**glyQS – Glycine--tRNA ligase in Staphylococcus aureus [Q2FY08]**

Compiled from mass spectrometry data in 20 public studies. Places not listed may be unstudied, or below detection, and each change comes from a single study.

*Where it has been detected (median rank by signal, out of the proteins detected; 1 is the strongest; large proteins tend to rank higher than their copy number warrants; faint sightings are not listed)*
- cultured cells: rank 100 of 1300 (20 studies, middle half 81 to 160)

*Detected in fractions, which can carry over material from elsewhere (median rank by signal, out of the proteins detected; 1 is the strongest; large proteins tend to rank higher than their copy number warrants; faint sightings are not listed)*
- cultured cells, cell surface: rank 110 of 750 (1 study)
- cultured cells, culture medium: rank 170 of 1000 (2 studies)

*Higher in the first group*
- 16 h vs 3 h of growth, in cells of Staphylococcus aureus USA300 LAC grown in TSB: 1.6-fold (n=4)
- growth on bovine serum vs growth on BHI, in Staphylococcus aureus JE2 (MRSA) cultures grown on agar: 2.1-fold (n=5)

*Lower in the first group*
- 6 h vs 3 h of growth, in secreted proteins from Staphylococcus aureus USA300 LAC cultures grown in TSB: 3.6-fold (n=4)
- growth in milk vs growth on bovine serum, in Staphylococcus aureus JE2 (MRSA) cultures grown on agar: 1.7-fold (n=5)